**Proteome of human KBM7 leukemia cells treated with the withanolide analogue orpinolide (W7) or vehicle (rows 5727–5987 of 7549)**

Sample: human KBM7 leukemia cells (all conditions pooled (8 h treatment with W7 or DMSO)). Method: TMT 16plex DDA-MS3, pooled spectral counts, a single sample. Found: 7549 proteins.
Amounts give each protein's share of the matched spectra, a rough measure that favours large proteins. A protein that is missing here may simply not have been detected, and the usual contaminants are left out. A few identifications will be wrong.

gene,protein name,amount (ppm)
TMEM192,Transmembrane protein 192,30
TMCC3,Transmembrane and coiled-coil domain protein 3,30
GID4,Glucose-induced degradation protein 4 homolog,30
ANKRD40,Ankyrin repeat domain-containing protein 40,30
KIAA0930,Uncharacterized protein KIAA0930,30
C16orf87,UPF0547 protein C16orf87,30
TMED8,Protein TMED8,30
CRTC1,CREB-regulated transcription coactivator 1,30
CRELD2,Protein disulfide isomerase CRELD2,30
HACD2,Very-long-chain (3R)-3-hydroxyacyl-CoA dehydratase 2,30
AEBP2,Zinc finger protein AEBP2,30
LIAT1,Protein LIAT1,30
TMC6,Transmembrane channel-like protein 6,30
C5orf24,UPF0461 protein C5orf24,30
SH3RF1,E3 ubiquitin-protein ligase SH3RF1,30
SAPCD2,Suppressor APC domain-containing protein 2,30
CACUL1,CDK2-associated and cullin domain-containing protein 1,30
MAP4K3,Mitogen-activated protein kinase kinase kinase kinase 3,30
HAUS1,HAUS augmin-like complex subunit 1,30
OMA1,"Metalloendopeptidase OMA1, mitochondrial",30
L3HYPDH,Trans-3-hydroxy-L-proline dehydratase,30
MMAB,Corrinoid adenosyltransferase MMAB,30
MINDY3,Ubiquitin carboxyl-terminal hydrolase MINDY-3,30
MED20,Mediator of RNA polymerase II transcription subunit 20,30
MEAF6,Chromatin modification-related protein MEAF6,30
NMNAT1,Nicotinamide/nicotinic acid mononucleotide adenylyltransferase 1,30
MRPL47,Large ribosomal subunit protein uL29m,30
JADE2,E3 ubiquitin-protein ligase Jade-2,30
RGS18,Regulator of G-protein signaling 18,30
SLX9,Ribosome biogenesis protein SLX9 homolog,30
BET1L,BET1-like protein,30
COQ3,"Ubiquinone biosynthesis O-methyltransferase, mitochondrial",30
CCDC59,Thyroid transcription factor 1-associated protein 26,30
NHSL3,NHS-like protein 3,30
COMMD3,COMM domain-containing protein 3,30
FBXL17,F-box/LRR-repeat protein 17,30
NAGK,N-acetyl-D-glucosamine kinase,30
RNF167,E3 ubiquitin-protein ligase RNF167,30
TBKBP1,TANK-binding kinase 1-binding protein 1,30
C11orf68,UPF0696 protein C11orf68,30
ZFYVE21,Zinc finger FYVE domain-containing protein 21,30
SLC41A3,Solute carrier family 41 member 3,30
ZNF414,Zinc finger protein 414,30
EAF1,ELL-associated factor 1,30
ZNF668,Zinc finger protein 668,30
PKMYT1,Membrane-associated tyrosine- and threonine-specific cdc2-inhibitory kinase,30
CDC6,Cell division control protein 6 homolog,30
ALG1,Chitobiosyldiphosphodolichol beta-mannosyltransferase,30
MTIF3,"Translation initiation factor IF-3, mitochondrial",30
DHRS4,Dehydrogenase/reductase SDR family member 4,30
MSTO1,Protein misato homolog 1,30
GGACT,Gamma-glutamylaminecyclotransferase,30
PHACTR1,Phosphatase and actin regulator 1,30
CEP44,Centrosomal protein of 44 kDa,30
CTDSP1,Carboxy-terminal domain RNA polymerase II polypeptide A small phosphatase 1,30
RUFY2,RUN and FYVE domain-containing protein 2,30
TRAPPC3,Trafficking protein particle complex subunit 3,30
SYNJ2,Synaptojanin-2,30
ORC1,Origin recognition complex subunit 1,30
STARD3,StAR-related lipid transfer protein 3,30
FASTKD3,"FAST kinase domain-containing protein 3, mitochondrial",30
PMVK,Phosphomevalonate kinase,30
MYLK,"Myosin light chain kinase, smooth muscle",30
STXBP2,Syntaxin-binding protein 2,30
TBC1D25,TBC1 domain family member 25,30
CRTC2,CREB-regulated transcription coactivator 2,30
ZRANB3,DNA annealing helicase and endonuclease ZRANB3,30
CERCAM,Inactive glycosyltransferase 25 family member 3,30
RRAGB,Ras-related GTP-binding protein B,30
CD276,CD276 antigen,30
AP1AR,AP-1 complex-associated regulatory protein,30
ZNF770,Zinc finger protein 770,30
ADNP2,Activity-dependent neuroprotector homeobox protein 2,30
ZSCAN25,Zinc finger and SCAN domain-containing protein 25,30
NCEH1,Neutral cholesterol ester hydrolase 1,30
NUMBL,Numb-like protein,30
FLVCR1,Choline/ethanolamine transporter FLVCR1,30
TSSC4,U5 small nuclear ribonucleoprotein TSSC4,30
LRP12,Low-density lipoprotein receptor-related protein 12,30
CHKB,Choline/ethanolamine kinase,30
LZTS1,Leucine zipper putative tumor suppressor 1,30
AGTPBP1,Cytosolic carboxypeptidase 1,30
TTC7A,Tetratricopeptide repeat protein 7A,30
ZNF777,Zinc finger protein 777,30
FBXW11,F-box/WD repeat-containing protein 11,30
MKRN1,E3 ubiquitin-protein ligase makorin-1,30
THG1L,Probable tRNA(His) guanylyltransferase,30
MCUB,"Calcium uniporter regulatory subunit MCUb, mitochondrial",30
CAMK2G,Calcium/calmodulin-dependent protein kinase type II subunit gamma,30
TARBP1,tRNA (guanosine(18)-2'-O)-methyltransferase TARBP1,30
PAPSS2,Bifunctional 3'-phosphoadenosine 5'-phosphosulfate synthase 2,30
GPS2,G protein pathway suppressor 2,30
MAPK12,Mitogen-activated protein kinase 12,30
SNTB2,Beta-2-syntrophin,30
ZNF808,Zinc finger protein 808,30
ZSWIM8,Zinc finger SWIM domain-containing protein 8,30
TRIM38,E3 ubiquitin-protein ligase TRIM38,30
PDPK1,3-phosphoinositide-dependent protein kinase 1,30
XRCC3,DNA repair protein XRCC3,30
SSNA1,Microtubule nucleation factor SSNA1,30
ZNRD2,Protein ZNRD2,30
FADS1,Acyl-CoA (8-3)-desaturase,30
NOL3,Nucleolar protein 3,30
IGSF3,Immunoglobulin superfamily member 3,30
DGAT1,Diacylglycerol O-acyltransferase 1,30
DXO,Decapping and exoribonuclease protein,30
IPO13,Importin-13,30
NFAT5,Nuclear factor of activated T-cells 5,30
MYC,Myc proto-oncogene protein,30
CENPB,Major centromere autoantigen B,30
NR2F1,COUP transcription factor 1,30
ODC1,Ornithine decarboxylase,30
GSTM2,Glutathione S-transferase Mu 2,30
GALNS,N-acetylgalactosamine-6-sulfatase,30
CAMLG,Guided entry of tail-anchored proteins factor CAMLG,30
CDK7,Cyclin-dependent kinase 7,30
NAGLU,Alpha-N-acetylglucosaminidase,30
STX17,Syntaxin-17,30
CTBS,Di-N-acetylchitobiase,30
ICA1,Islet cell autoantigen 1,30
TROAP,Tastin,30
MRPS18A,Large ribosomal subunit protein mL66,30
ITM2C,Integral membrane protein 2C,30
PRDM10,PR domain zinc finger protein 10,30
MRPL40,Large ribosomal subunit protein mL40,30
CENPI,Centromere protein I,30
HSD17B8,(3R)-3-hydroxyacyl-CoA dehydrogenase,30
SNX33,Sorting nexin-33,30
NSMCE1,Non-structural maintenance of chromosomes element 1 homolog,30
STK35,Serine/threonine-protein kinase 35,30
CD99L2,CD99 antigen-like protein 2,30
DENND10,DENN domain-containing protein 10,30
ANGPTL6,Angiopoietin-related protein 6,30
CDC26,Anaphase-promoting complex subunit CDC26,30
TTC13,Tetratricopeptide repeat protein 13,30
ARL14EP,ARL14 effector protein,30
ZBTB2,Zinc finger and BTB domain-containing protein 2,30
TTC39C,Tetratricopeptide repeat protein 39C,30
WDR17,WD repeat-containing protein 17,30
SCYL3,Protein-associating with the carboxyl-terminal domain of ezrin,30
UEVLD,Ubiquitin-conjugating enzyme E2 variant 3,30
ZDHHC17,Palmitoyltransferase ZDHHC17,30
DCP2,m7GpppN-mRNA hydrolase,30
PALB2,Partner and localizer of BRCA2,30
CHSY1,Chondroitin sulfate synthase 1,30
FCHSD1,F-BAR and double SH3 domains protein 1,30
ISCA2,"Iron-sulfur cluster assembly 2 homolog, mitochondrial",30
CTU1,Cytoplasmic tRNA 2-thiolation protein 1,30
MTERF4,"Transcription termination factor 4, mitochondrial",30
MRPL21,Large ribosomal subunit protein bL21m,30
USP30,Ubiquitin carboxyl-terminal hydrolase 30,30
METAP1D,"Methionine aminopeptidase 1D, mitochondrial",30
TENT2,Poly(A) RNA polymerase GLD2,30
SIGLEC5,Sialic acid-binding Ig-like lectin 5,30
IRF7,Interferon regulatory factor 7,30
RAD51AP1,RAD51-associated protein 1,30
PHF21A,PHD finger protein 21A,30
PTDSS2,Phosphatidylserine synthase 2,30
FBRSL1,Fibrosin-1-like protein,30
WDR76,WD repeat-containing protein 76,30
TRABD,TraB domain-containing protein,30
CUEDC2,CUE domain-containing protein 2,30
SIK2,Serine/threonine-protein kinase SIK2,30
ADISSP,Adipose-secreted signaling protein,30
SEMA4C,Semaphorin-4C,30
TANGO6,Transport and Golgi organization protein 6 homolog,30
FAM117A,Protein FAM117A,30
TRIM9,E3 ubiquitin-protein ligase TRIM9,30
CECR2,Chromatin remodeling regulator CECR2,30
SFXN3,Sideroflexin-3,30
AFG2B,ATPase family gene 2 protein homolog B,30
RNF126,E3 ubiquitin-protein ligase RNF126,30
DOCK10,Dedicator of cytokinesis protein 10,30
SLC25A33,Solute carrier family 25 member 33,30
TIMM29,Mitochondrial import inner membrane translocase subunit Tim29,30
PYGO2,Pygopus homolog 2,30
CIB1,Calcium and integrin-binding protein 1,30
CDK5RAP1,Mitochondrial tRNA methylthiotransferase CDK5RAP1,30
ZNF385A,Zinc finger protein 385A,30
PRMT6,Protein arginine N-methyltransferase 6,30
HSH2D,Hematopoietic SH2 domain-containing protein,30
NSL1,Kinetochore-associated protein NSL1 homolog,30
CDCA7L,Cell division cycle-associated 7-like protein,30
NRBF2,Nuclear receptor-binding factor 2,30
ADAT3,Probable inactive tRNA-specific adenosine deaminase-like protein 3,30
LRRC45,Leucine-rich repeat-containing protein 45,30
JUND,Transcription factor JunD,30
TMCC1,Transmembrane and coiled-coil domains protein 1,30
BCL2L11,Bcl-2-like protein 11,30
TOPORS,E3 ubiquitin-protein ligase Topors,30
ZNF48,Zinc finger protein 48,30
MUS81,Structure-specific endonuclease subunit MUS81,30
HAPLN3,Hyaluronan and proteoglycan link protein 3,30
TRAF4,TNF receptor-associated factor 4,30
MECR,"Enoyl-[acyl-carrier-protein] reductase, mitochondrial",30
PANK2,"Pantothenate kinase 2, mitochondrial",30
ZYG11B,Protein zyg-11 homolog B,30
RBSN,Rabenosyn-5,30
WDR13,WD repeat-containing protein 13,30
BCAS3,BCAS3 microtubule associated cell migration factor,30
GPBP1L1,Vasculin-like protein 1,30
BRMS1,Breast cancer metastasis-suppressor 1,30
WDR6,tRNA (34-2'-O)-methyltransferase regulator WDR6,30
TBC1D22B,TBC1 domain family member 22B,30
HMCES,Abasic site processing protein HMCES,30
RNF216,E3 ubiquitin-protein ligase RNF216,30
MCM9,DNA helicase MCM9,30
BAIAP2L1,BAR/IMD domain-containing adapter protein 2-like 1,30
CCPG1,Cell cycle progression protein 1,30
TDRKH,Tudor and KH domain-containing protein,30
NDUFAF1,"Complex I intermediate-associated protein 30, mitochondrial",30
GNA11,Guanine nucleotide-binding protein subunit alpha-11,30
RRAGD,Ras-related GTP-binding protein D,30
PFKM,"ATP-dependent 6-phosphofructokinase, muscle type",30
TWF1,Twinfilin-1,30
VEZF1,Vascular endothelial zinc finger 1,30
CAP2,Adenylyl cyclase-associated protein 2,30
TNRC18,Trinucleotide repeat-containing gene 18 protein,30
FBXL20,F-box/LRR-repeat protein 20,30
ZBTB24,Zinc finger and BTB domain-containing protein 24,30
GRAMD1A,Protein Aster-A,30
ARID5B,AT-rich interactive domain-containing protein 5B,30
FOXO3,Forkhead box protein O3,30
ERAL1,"GTPase Era, mitochondrial",30
MOCS3,Adenylyltransferase and sulfurtransferase MOCS3,30
THBS1,Thrombospondin-1,30
PIM1,Serine/threonine-protein kinase pim-1,30
MAN1A1,"Mannosyl-oligosaccharide 1,2-alpha-mannosidase IA",30
TIE1,Tyrosine-protein kinase receptor Tie-1,30
NUDT2,Bis(5'-nucleosyl)-tetraphosphatase [asymmetrical],30
BRCA2,Breast cancer type 2 susceptibility protein,30
FGD1,"FYVE, RhoGEF and PH domain-containing protein 1",30
MCL1,Induced myeloid leukemia cell differentiation protein Mcl-1,30
FCHO2,F-BAR domain only protein 2,30
TMED1,Transmembrane emp24 domain-containing protein 1,30
CENPT,Centromere protein T,30
AP5B1,AP-5 complex subunit beta-1,30
CADPS2,Calcium-dependent secretion activator 2,30
PAN3,PAN2-PAN3 deadenylation complex subunit PAN3,30
COP1,E3 ubiquitin-protein ligase COP1,30
ENGASE,Cytosolic endo-beta-N-acetylglucosaminidase,30
ZNF114,Zinc finger protein 114,30
GPATCH11,G patch domain-containing protein 11,30
IGSF8,Immunoglobulin superfamily member 8,30
USP37,Ubiquitin carboxyl-terminal hydrolase 37,30
KAZN,Kazrin,30
KANK2,KN motif and ankyrin repeat domain-containing protein 2,30
FHIP2A,FHF complex subunit HOOK interacting protein 2A,30
ASXL2,Putative Polycomb group protein ASXL2,30
TBCEL,Tubulin-specific chaperone cofactor E-like protein,30
RBPMS,RNA-binding protein with multiple splicing,25
GALNT14,Polypeptide N-acetylgalactosaminyltransferase 14,25
R3HDM4,R3H domain-containing protein 4,25
LRRC58,Leucine-rich repeat-containing protein 58,25
ISOC2,Isochorismatase domain-containing protein 2,25
BRK1,Protein BRICK1,25
TMEM237,Transmembrane protein 237,25
BLOC1S3,Biogenesis of lysosome-related organelles complex 1 subunit 3,25
LRRC20,Leucine-rich repeat-containing protein 20,25
ZCRB1,Zinc finger CCHC-type and RNA-binding motif-containing protein 1,25
NFATC2IP,NFATC2-interacting protein,25